# ilvI (Acetolactate synthase), Pseudomonas putida

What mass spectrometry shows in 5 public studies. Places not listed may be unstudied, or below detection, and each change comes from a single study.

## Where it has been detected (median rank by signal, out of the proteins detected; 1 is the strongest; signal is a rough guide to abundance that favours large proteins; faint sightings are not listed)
cultured cells | no. 260 of 2600 (5 studies, 180 to 450)

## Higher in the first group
Pseudomonas putida KT2440 cells in early exponential growth; 0.2 mM NaF vs no NaF in crcB deletion: 1.6× (n=3)

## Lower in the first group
Pseudomonas putida KT2440 CRISPRi strains engineered for isoprenol production; CRISPRi PP_0368+PP_0751+PP_0812+PP_0815 vs control strain: 1.6× (n=3)
Pseudomonas putida KT2440 CRISPRi strains engineered for isoprenol production; CRISPRi PP_0368+PP_0751+PP_0812 vs control strain: 1.7× (n=3)
Pseudomonas putida KT2440 CRISPRi strains engineered for isoprenol production; CRISPRi PP_0368+PP_0751+PP_4189 vs control strain: 1.7× (n=3)
Pseudomonas putida KT2440 CRISPRi strains engineered for isoprenol production; CRISPRi PP_0368+PP_0812+PP_0813+PP_0815 vs control strain: 1.5× (n=3); this study has 12 more such comparisons